Phosphatidylcholines, sphingomyelins and acylcarnitines in liver of 7-day-old C57BL/6J mice

Livers were taken from suckling C57BL/6J mice on postnatal day 7, two weeks before weaning. They were extracted with acetonitrile/water and measured with a targeted kit covering free carnitine, acylcarnitines, phosphatidylcholines, lysophosphatidylcholines and sphingomyelins. Most lipids come from flow-injection tandem mass spectrometry, so each name gives only the summed carbon and double-bond count, not the individual fatty acid chains. The study examined how the developing liver's metabolism relates to the maturation of the gut microbiota.

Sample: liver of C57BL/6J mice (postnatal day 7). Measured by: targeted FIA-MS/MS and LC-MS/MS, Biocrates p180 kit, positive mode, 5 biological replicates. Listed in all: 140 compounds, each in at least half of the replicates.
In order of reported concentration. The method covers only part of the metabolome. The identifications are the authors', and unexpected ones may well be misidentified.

Carnitine; LPC 16:0; PC 38:6; PC 36:4; PC 34:2; LPC 20:4; LPC 18:2; PC 38:4; PC 34:1; PC 40:6; PC 36:2; LPC 14:0; LPC 18:0; LPC 18:1; PC 32:0; PC 38:5; PC 36:3; SM with a 16:0 acyl chain; SM with a 24:1 acyl chain; LPC 20:3; PC 38:3; PC 34:3; PC 32:1; LPC 16:1; PC 30:0; PC 36:1; PC 32:2.
SM with a 24:0 acyl chain; PC O-40:1; PC 40:5; PC 36:5; PC 36:6; PC O-34:1; PC O-38:5; PC O-42:0; PC 34:4; PC O-36:4; PC O-42:5; CAR 5:0; CAR 12:0;DiC; PC O-38:0; PC O-38:4; CAR 2:0; PC 36:0; Methylglutarylcarnitine; PC 40:4; PC O-42:3; PC O-36:2; CAR 4:0;OH; PC O-40:6; PC 40:1; PC O-38:6; PC O-34:2; PC O-42:1.
SM with a 18:0 acyl chain; LPC 17:0; CAR 4:0; PC O-36:3; CAR 8:0; PC 38:0; SM 22:1;O3; CAR 7:0;diacid; CAR 10:0; PC 42:6; PC O-40:5; PC O-36:1; CAR 12:1; CAR 5:1; PC O-44:5; CAR 14:0; PC O-40:4; PC O-36:0; PC O-36:5; CAR 12:0; PC O-30:0; PC O-38:3; SM with a 16:1 acyl chain; PC O-44:4; CAR 16:0; PC O-42:2; PC O-32:1.
PC 32:3; LPC 28:0; CAR 10:1; CAR 9:0; PC O-44:3; PC O-34:0; CAR 3:0; PC O-38:2; PC O-40:2; PC 42:2; PC 42:5; CAR 18:1;O; PC 30:2; CAR 10:2; LPC 24:0; CAR 4:1; LPC 28:1; PC 40:3; LPC 26:0; PC 42:0; CAR 16:0;OH; PC 28:1; PC 38:1; CAR 5:1;DiC; PC 42:4; PC O-40:3; SM 24:1;O3.
CAR 16:1; CAR 14:1;O; CAR 18:2; CAR 18:1; CAR 14:1; PC 40:2; PC O-44:6; CAR 6:1; PC O-38:1; PC 24:0; CAR 18:0; CAR 3:0;OH; SM 22:2;O3; CAR 16:1;O; CAR 16:2;OH; PC O-34:3; LPC 26:1; CAR 14:2;OH; CAR 16:2; SM 14:1;O3; CAR 14:2; SM with a 22:3 acyl chain; PC O-30:2; SM with a 18:1 acyl chain; PC 42:1; CAR 3:1; PC O-32:2.
SM with a 26:1 acyl chain; PC O-30:1; SM with a 26:0 acyl chain; SM 16:1;O3; SM with a 20:2 acyl chain.

Free carnitine and lysophosphatidylcholine 16:0 lead the list, followed by polyunsaturated phosphatidylcholines such as PC 38:6, 36:4 and 34:2, the species typical of hepatocyte membranes. Acetylcarnitine and the other acylcarnitines sit far below free carnitine. Liver retains blood, so part of the lysophosphatidylcholine signal may come from plasma.